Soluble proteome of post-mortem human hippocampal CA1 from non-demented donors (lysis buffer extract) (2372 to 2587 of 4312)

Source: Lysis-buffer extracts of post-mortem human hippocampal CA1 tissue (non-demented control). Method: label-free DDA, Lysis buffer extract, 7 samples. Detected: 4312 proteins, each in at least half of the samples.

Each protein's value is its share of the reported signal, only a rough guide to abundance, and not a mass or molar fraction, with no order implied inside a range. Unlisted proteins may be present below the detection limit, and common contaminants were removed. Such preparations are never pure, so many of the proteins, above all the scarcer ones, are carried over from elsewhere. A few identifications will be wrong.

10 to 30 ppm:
- ACHE
- ACSL1
- ACTR3B
- ADGRL1
- ADISSP
- ADK
- AK2
- AMT
- ANK1
- APCS
- APPL1
- APRT
- ARHGAP21
- ARK2N
- ASAP1
- ATP13A1
- ATP8A2
- BGN
- BNIP3L
- BRCC3
- BTF3
- BUB3
- C1orf52
- CABP1
- CACNA1B
- CACNB1
- CALCOCO1
- CAMK2G
- CAMKK1
- CASK
- CCAR1
- CCDC127
- CCDC47
- CCDC50
- CCDC9
- CD82
- CD99
- CDK5RAP3
- CHD4
- CHP1
- CKAP5
- CLGN
- CNPY3
- COL9A1
- COPB1
- COPB2
- COPS9
- CPLX4
- CPVL
- CRP
- CSPG5
- CTSC
- CYB5B
- DCTD
- DCTN4
- DERA
- DNAJA1
- DNAJB11
- DNAJB4
- DPP9
- EDIL3
- EEF1A1
- EFEMP1
- EIF1
- EIF4G2
- EIF5
- ELFN2
- EML3
- EML4
- EPB42
- ERAP2
- ERO1A
- F11R
- FAF2
- FAM107A
- FAM171A1
- FAM171A2
- FIS1
- FKBP5
- FLYWCH2
- FTO
- GALT
- GBA1
- GBA2
- GFUS
- GGA3
- GLB1
- GNG4
- GNGT1
- GOLM1
- GOLT1B
- GPR37
- GPX3
- GRPEL1
- GXYLT1
- H2AZ2
- H6PD
- HARS1
- HIGD1A
- HLA-DRA
- HMGN1
- IGF2R
- IGHG3
- IGHV3-43D
- IGKV4-1
- IKBKG
- IRGQ
- ITGA1
- ITGB4
- ITGB8
- KCNB1
- LANCL2
- LCLAT1
- LEMD2
- LSM14A
- MBLAC1
- MDGA2
- MGRN1
- MINDY1
- MPC2
- MRI1
- MRPL22
- MRPL43
- MSI1
- MT-CO2
- MTUS2
- NAPRT
- NDUFB4
- NDUFB9
- NDUFS7
- NME2P1
- NOVA1
- NUDT16L1
- NUP214
- OSBPL8
- OSGEP
- OXLD1
- PCBP2
- PDE1A
- PDE6B
- PGK2
- PIN4
- PKLR
- PLD3
- PLEKHA6
- PLRG1
- PLXNA1
- PPP1R14B
- PPP6R1
- PPT1
- PRKRA
- PRPS2
- PRPSAP1
- PSMC4
- PSMD8
- PTK7
- PYCARD
- RAB4B
- RAB6A
- RABEP2
- RABEPK
- RAP1A
- RBM25
- RNF214
- ROCK1
- RPL12
- RPL23A
- RPL24
- RPL28
- RPL32
- RPL4
- RPS19
- RPS7
- RTN4RL2
- RUVBL2
- SAE1
- SAFB2
- SASH1
- SEC24C
- SELENOW
- SERF2
- SERPINA4
- SEZ6L2
- SHANK1
- SHISA4
- SLC16A3
- SLC25A31
- SLC6A11
- SLC6A9
- SNRPC
- SPAG7
- SRSF2
- SRSF7
- SUGP2
- SYMPK
- TCERG1
- TDRD7
- TIPRL
- TM7SF2
- TMEM143
- TMEM205
- TMT1A
- TOR1AIP2
- TPP1
- TRIM28
- TRIOBP
- TUBAL3
- TYRP1
- UBR7
- UBXN4
- UCHL3
- UQCC2
- VPS26A
- WASF2
- WDR54
- ZFAND2B